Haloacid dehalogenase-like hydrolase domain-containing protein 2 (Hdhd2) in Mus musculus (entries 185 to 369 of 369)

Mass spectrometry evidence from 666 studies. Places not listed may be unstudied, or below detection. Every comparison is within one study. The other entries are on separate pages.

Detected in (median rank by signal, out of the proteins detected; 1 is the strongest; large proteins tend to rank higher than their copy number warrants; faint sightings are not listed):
* lung neutrophils; rank 2000 of 4000 (2 studies, 1800 to 2200)
* small intestine; rank 2500 of 6000 (2 studies, 2200 to 2700)
* liver-recruited macrophages; rank 2200 of 4600 (1 study)
* T cells; rank 2500 of 6100 (3 studies, 2300 to 2700)
* NCU10K cells; rank 1900 of 3600 (1 study)
* macrophages; rank 2400 of 5500 (2 studies, 2100 to 2700)
* activated B cells; rank 2900 of 7800 (2 studies, 2700 to 3100)
* activated splenocytes; rank 2300 of 5000 (1 study)
* forearm bone; rank 2600 of 6400 (1 study)
* immortalized bone marrow-derived macrophages; rank 2200 of 4300 (4 studies, 1500 to 3100)
* preosteoclasts; rank 2500 of 5600 (1 study)
* hepatoma cells; rank 3100 of 8600 (1 study)
* intestine; rank 2600 of 6000 (4 studies, 1800 to 3100)
* fibroblasts; rank 2700 of 6400 (2 studies, 2400 to 3000)
* neural progenitor cells; rank 2300 of 4600 (2 studies, 1200 to 3500)
* inhibitory forebrain neurons; rank 2100 of 3800 (1 study)
* MII oocytes; rank 2500 of 5200 (3 studies, 1200 to 3000)
* spermatogonia; rank 2700 of 5900 (2 studies)
* alveolar macrophages; rank 2200 of 4000 (1 study)
* pelvis; rank 2700 of 6100 (1 study)
* cortical neurons; rank 2600 of 5500 (7 studies, 950 to 3400)
* RAW264.7 cells; rank 2500 of 5300 (3 studies, 2000 to 3000)
* synovial fluid cells; rank 2000 of 3100 (1 study)
* retinal progenitor cells; rank 2400 of 4700 (1 study)
* late 2-cell embryo; rank 2600 of 5200 (2 studies, 2100 to 3000)
* cardiac outflow tract; rank 2800 of 6200 (1 study)
* cytotoxic T cells; rank 3000 of 6600 (5 studies, 2200 to 3400)
* mIMCD3 cells; rank 2700 of 5400 (1 study)
* LLC cells; rank 2700 of 5500 (1 study)
* diaphragm; rank 2900 of 6100 (1 study)
* AML12 cells; rank 2800 of 5800 (2 studies, 2600 to 3100)
* immortalized macrophages; rank 2600 of 4900 (1 study)
* alveolar type 2 cells; rank 2300 of 3700 (1 study)
* CD8+ T cells; rank 3100 of 6700 (11 studies, middle half 2100 to 4100)
* Neuro-2a cells; rank 3200 of 7200 (2 studies, 1300 to 5100)
* late 1-cell embryo; rank 2800 of 5200 (2 studies, 2400 to 3100)
* glomerular endothelial cells; rank 2400 of 4000 (1 study)
* bone marrow monocytes; rank 2400 of 4100 (1 study)
* gastruloids; rank 2700 of 5000 (1 study)
* gastric epithelial cells; rank 2500 of 4400 (1 study)
* somites; rank 3300 of 7500 (1 study)
* splenic red pulp macrophages; rank 3100 of 6400 (1 study)
* reprogrammed hepatocytes; rank 2400 of 3800 (1 study)
* colon epithelial cells; rank 2700 of 4700 (3 studies, 2100 to 4700)
* embryonic fibroblasts; rank 3100 of 6500 (16 studies, middle half 2200 to 3600)
* pluripotent stem cells; rank 3300 of 7000 (1 study)
* fetal liver HSPCs; rank 2400 of 3800 (1 study)
* naive CD4+ T cells; rank 2400 of 3800 (2 studies, 1900 to 2900)
* naive CD8+ T cells; rank 2600 of 4300 (1 study)
* preMegE bone marrow progenitors; rank 2600 of 4200 (1 study)
* calvaria; rank 2700 of 4600 (1 study)
* femur; rank 3200 of 6200 (1 study)
* lymph node T cells; rank 3300 of 7000 (1 study)
* nucleus pulposus; rank 2600 of 4300 (1 study)
* anterior presomitic mesoderm; rank 3500 of 7500 (1 study)
* blastocyst; rank 2900 of 5200 (2 studies, 2400 to 3400)
* Y1 cells; rank 2400 of 3400 (1 study)
* CD4+ T cells; rank 3300 of 6600 (6 studies, 1500 to 5300)
* preCFU-E bone marrow progenitors; rank 2700 of 4400 (1 study)
* spleen B cells; rank 3200 of 5900 (2 studies, 2500 to 3900)
* tenocytes; rank 3300 of 6200 (1 study)
* bEnd.3 cells; rank 3100 of 5300 (2 studies, 2700 to 3500)
* bone marrow pro/pre-B cells; rank 2800 of 4200 (1 study)
* embryonic stem cells; rank 3200 of 5500 (12 studies, middle half 2900 to 3600)
* posterior presomitic mesoderm; rank 3800 of 7400 (1 study)
* B cells; rank 3600 of 6800 (2 studies, 3300 to 3900)
* B16 cells; rank 3300 of 5600 (1 study)
* CGR8 cells; rank 3400 of 6000 (1 study)
* MutuDC cells; rank 3600 of 6400 (1 study)
* J774A.1 cells; rank 3400 of 5900 (1 study)
* lung adenocarcinoma cells; rank 3400 of 5500 (1 study)
* γδT17 cells; rank 3500 of 6100 (1 study)
* pancreatic cancer organoids; rank 3300 of 5100 (1 study)
* activated CD4+ T cells; rank 3200 of 4800 (1 study)
* intestinal epithelial cells; rank 3900 of 7300 (1 study)
* Th2 cells; rank 3900 of 7100 (1 study)
* lung fibroblasts; rank 3900 of 7100 (1 study)
* paw skin; rank 3900 of 6900 (2 studies, 3600 to 4200)
* E0771 cells; rank 3700 of 6000 (1 study)
* head; rank 3600 of 5800 (1 study)
* Th17 cells; rank 3700 of 6000 (1 study)
* podocytes; rank 3500 of 5500 (2 studies, 2200 to 4900)
* hippocampal graft (Homo sapiens with Mus musculus); rank 4300 of 7600 (1 study)
* hematopoietic progenitor cells; rank 4000 of 6600 (1 study)
* ML-1 cells; rank 4200 of 7000 (1 study)
* NIH-3T3 cells; rank 4200 of 6800 (2 studies, 4000 to 4500)
* mast cells; rank 4300 of 6600 (1 study)
* B16-F10 cells; rank 5000 of 7400 (1 study)

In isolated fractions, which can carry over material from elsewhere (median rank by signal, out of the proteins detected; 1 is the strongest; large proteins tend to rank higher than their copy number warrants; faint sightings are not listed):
* cerebral cortex, cytosol; rank 330 of 8200 (1 study)
* hippocampus, cytosol; rank 340 of 7800 (1 study)
* striatum, synaptosomes; rank 420 of 7800 (1 study)
* cerebral cortex, synaptosomes; rank 740 of 8100 (1 study)
* cortical cultures, culture medium (Mus musculus with Human alphaherpesvirus 1); rank 430 of 2600 (1 study)
* hippocampus, soluble fraction; rank 330 of 1500 (1 study)
* lung, nuclear extract; rank 800 of 7400 (1 study)
* kidney, nuclear extract; rank 800 of 7200 (1 study)
* cortical cultures, culture medium; rank 480 of 2500 (1 study)
* gastrocnemius muscle, soluble fraction; rank 730 of 4300 (1 study)
* skeletal muscle, soluble fraction; rank 640 of 3100 (1 study)
* brain, mitochondria; rank 600 of 2500 (2 studies, 280 to 920)
* brain microvessels, microvascular fragments; rank 1200 of 9100 (1 study)
* brown adipose tissue, mitochondria; rank 890 of 4300 (1 study)
* hippocampus, P2 membrane fraction; rank 740 of 2900 (1 study)
* synaptosomes; rank 770 of 3000 (1 study)
* inferior colliculus, synaptosome-enriched P2 fraction; rank 980 of 4700 (1 study)
* hippocampus, synaptosomes; rank 920 of 4000 (4 studies, 600 to 1100)
* brain and spinal cord, myelin; rank 970 of 4400 (1 study)
* cortical neuron neurites, neurites; rank 1000 of 4500 (1 study)
* heart, mitochondria; rank 840 of 3000 (1 study)
* frontal cortex, synaptosomes; rank 880 of 3000 (1 study)
* bone marrow neutrophils, neutrophil extracellular traps (Mus musculus with SFTS virus); rank 1000 of 4200 (1 study)
* bone marrow neutrophils, neutrophil extracellular traps; rank 1200 of 4600 (1 study)
* bone marrow, cytoplasm; rank 1500 of 7300 (1 study)
* cortical neuron soma, soma; rank 1300 of 5800 (1 study)
* heart left ventricle, soluble fraction; rank 1100 of 3800 (1 study)
* C2C12 cells, cytoplasm; rank 1600 of 6900 (1 study)
* liver, nuclear extract; rank 1600 of 6500 (1 study)
* gonadal white adipocytes, culture medium; rank 1700 of 6900 (1 study)
* cerebral cortex, synaptoneurosomes; rank 2000 of 8600 (1 study)

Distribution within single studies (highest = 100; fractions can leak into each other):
* brain 100, kidney 50, liver 46
* brain 100, kidney 65, liver 52
* heart 100, brain 94, skeletal muscle 88, subcutaneous white adipose tissue 44, down to small intestine 13
* dorsal spinal cord 100, sciatic nerve 86, dorsal root ganglion 45, paw skin 10
* fractions of neural stem cells: cytosol 100, whole 46, nucleus 6
* fractions of 4T1 cells: 2800 g pellet 100, motile vesicles 98, large extracellular vesicles 79, blebbisomes 55, down to small extracellular vesicles 34

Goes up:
* trametinib plus nintedanib (3 days) vs untreated [secreted proteins in concentrated culture supernatant of mouse 9091 pancreatic cancer cells]: 1.9x (n=3)
* trametinib plus nintedanib (7 days) vs untreated [secreted proteins in concentrated culture supernatant of mouse 9091 pancreatic cancer cells]: 2.1x (n=3)
* 4 weeks vs 1 week of age [brain of C57BL/6J mice]: 2.4x (n=9)
* 4 weeks vs 1 week of age [kidney of C57BL/6J mice]: 2.2x (n=10)
* NPLC0393 vs no NPLC0393, both with CCl4 [liver of male C57BL/6 mice]: 1.4x (n=3)
* IMT vs vehicle, both on a high-fat diet [ultrapure mitochondria isolated from liver of adult male C57BL/6N mice on a high-fat diet]: 1.6x (n=3)
* IgE and IL-4 vs untreated [cultured primary mouse mast cells]: 1.8x (n=4)
* IgE, IL-4 and IL-33 vs untreated [cultured primary mouse mast cells]: 1.8x (n=4)
* lean-mouse adipocyte EVs (SEC) vs vehicle [SILAC heavy-labelled mouse MIN6 insulinoma cells]: 1.8x (n=4)
* lean-mouse adipocyte EVs (ultracentrifugation) vs vehicle [SILAC heavy-labelled mouse MIN6 insulinoma cells]: 1.7x (n=4)
* obese-mouse adipocyte EVs (ultracentrifugation) vs vehicle [SILAC heavy-labelled mouse MIN6 insulinoma cells]: 1.6x (n=4)
* 4F mini-oocytes (day 21) vs in vivo fully grown oocytes [oocyte-like cells (mini-oocytes) induced in culture from mouse embryonic stem cells vs fully grown oocytes collected from ovaries of mice]: 1.5x (n=3)
* 8F mini-oocytes (day 21) vs in vivo fully grown oocytes [oocyte-like cells (mini-oocytes) induced in culture from mouse embryonic stem cells vs fully grown oocytes collected from ovaries of mice]: 1.6x (n=3)

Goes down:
* activated vs naive [primary B cells from mouse lymph nodes]: 3.5x (n=3)
* LPS and IL-4 (24 h) vs naive [CD19+ B cells sorted from lymph nodes of adult C57BL/6 mice]: 1.6x (n=3)
* anti-CD40 + IL-4 (40 h) vs naive [B cells purified from lymph nodes of adult C57BL/6 mice]: 1.9x (n=3)
* anti-IgM (40 h) vs naive [B cells purified from lymph nodes of adult C57BL/6 mice]: 1.7x (n=3)
* anti-IgM + anti-CD40 (40 h) vs naive [B cells purified from lymph nodes of adult C57BL/6 mice]: 1.8x (n=3)
* anti-IgM + anti-CD40 + IL-4 (40 h) vs naive [B cells purified from lymph nodes of adult C57BL/6 mice]: 2.1x (n=3)
* anti-IgM + IL-4 (40 h) vs naive [B cells purified from lymph nodes of adult C57BL/6 mice]: 2.1x (n=3)
* blastocyst vs full-grown oocyte [blastocysts from C57BL/6J female x PWK/PhJ male mice, cultured in vitro from 8-cell embryos vs full-grown oocytes of C57BL/6J female mice]: 2.2x (n=2)
* insulin (10 nM, 6 h) vs untreated [conditioned serum-free medium of differentiated C2C12 myotubes]: 1.5x (n=5)
* CD3/CD28 stimulation for 48 h vs not stimulated, Foxk1 knockout [CD8+ T cells from wild-type mice]: 2.2x (n=4)
* neonatal vs normal-hearing adult [cochleae of male BALB/c mice vs cochleae of adult male BALB/c mice]: 2.6x (n=3)
* wild-type C. rodentium-attached cells (6 dpi) vs uninfected [EpCAM+ colonic epithelial cells sorted from distal colon of C57BL/6 mice]: 2.6x (n=3)
* CRM12 C. rodentium-attached cells (6 dpi) vs uninfected [EpCAM+ colonic epithelial cells sorted from distal colon of C57BL/6 mice]: 1.9x (n=3)
* glutamate (30 min) vs untreated [cultured primary cortical neurons from mouse embryos (DIV7)]: 1.8x (n=3)
* CYLD-deficient vs wild-type, day 3 of reprogramming [mouse embryonic fibroblasts and early iPSC colonies during reprogramming with Yamanaka factors]: 2x (n=3)
* CYLD-deficient vs wild-type, day 4 of reprogramming [mouse embryonic fibroblasts and early iPSC colonies during reprogramming with Yamanaka factors]: 2.4x (n=3)
* 4 weeks high-fat diet then 4 weeks chow vs 8 weeks regular chow [epididymal visceral white adipose tissue of mice]: 5.6x (n=5)
* 48 h vs 0 h [mouse embryonic stem cell-derived gastruloids]: 1.6x (n=3)
* 72 h vs 0 h [mouse embryonic stem cell-derived gastruloids]: 2.2x (n=3)
* 96 h vs 0 h [mouse embryonic stem cell-derived gastruloids]: 1.5x (n=3)
* wild-type Citrobacter rodentium infection vs uninfected [intestinal epithelial cells isolated from the colon of mice]: 1.7x (n=2)
* unilateral ureteral obstruction vs sham operation [kidney of adult mice]: 2.7x (n=5)
* DEN-induced tumor vs nontumor tissue of DEN-treated mice [mitochondria isolated from liver of adult C3H/HeJ mice]: 1.7x (n=9)
* CGI-58 ASO vs control ASO, both on CDAHFD [liver of mice fed a choline-deficient, L-amino acid-defined, high-fat diet]: 1.6x (n=6)
* CCl4 vs olive oil control [liver of male C57BL/6 mice]: 1.3x (n=3)
* 4T1 tumor-bearing sham-irradiated vs non-tumor-bearing control [lungs of adult female Balb/c mice]: quantified only in healthy control (n=4)
* 32 °C vs 37 °C, both in 350 mOsm/l medium [quiescent primary lung fibroblasts from mice, grown to confluence in culture]: 1.5x (n=2)
* osmotic stress (sucrose 450 mosm/L, 24 h) vs control medium, both mock transfected [mouse embryonic fibroblast (MEF) cells]: 2.3x (n=5)
* Pkp2 conditional knockout vs control [right ventricle of mice]: 1.4x (n=5)

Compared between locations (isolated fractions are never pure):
* MoVes vs small EVs [extracellular vesicles from mouse 4T1 breast cancer cells]: 3.2x higher (n=3)
* brain capillary fraction vs whole brain lysate [Mus musculus]: 3x lower (n=4)
* isolated brain endothelial cells vs full brain tissue [Mus musculus]: 2.9x lower (n=4)
* cerebellum vs hippocampus, males [Mus musculus synaptic membranes]: 3x higher (n=4)
* GFP-positive interneurons vs GFP-negative cells, both sham [Mus musculus]: 1.6x lower (n=6)
* dorsal spinal cord vs dorsal root ganglia [Mus musculus]: 2.3x higher (n=6)
* kidney vs brain [Mus musculus]: 2x lower (n=2)
* kidney vs brain [Mus musculus]: 1.6x lower (n=2)
* kidney vs liver, ZT4 [Mus musculus nuclear extract]: 2.8x higher (n=3)
* kidney vs liver, ZT7 [Mus musculus nuclear extract]: 3.8x higher (n=3)
* left atrium vs left ventricle [heart tissue of mice]: 1.6x lower (n=3)
* liver vs brain [Mus musculus]: 2.2x lower (n=2)
* liver vs brain [Mus musculus]: 2x lower (n=2)
* lung vs kidney [Mus musculus]: 1.9x lower (n=3)
* lung vs liver, ZT7 [Mus musculus nuclear extract]: 4.1x higher (n=3)
* nucleus vs whole cell input [mouse neural stem cells]: 7.9x lower (n=4)
* nucleus vs cytosol [mouse neural stem cells]: 17x lower (n=4)
* podocytes vs endothelial cells [Mus musculus]: 1.8x higher (n=5)